== LOC107947460, Protein EXORDIUM-like 4, Gossypium hirsutum ==

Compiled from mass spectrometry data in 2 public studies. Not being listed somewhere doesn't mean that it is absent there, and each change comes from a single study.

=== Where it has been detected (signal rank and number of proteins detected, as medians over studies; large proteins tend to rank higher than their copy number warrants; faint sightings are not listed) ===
• pollen, binucleate microspore stage: #200 of 4500 (1 study)
• pollen: #150 of 810 (1 study)
• leaf: #1900 of 3000 (1 study)
• anther: #1900 of 3100 (1 study)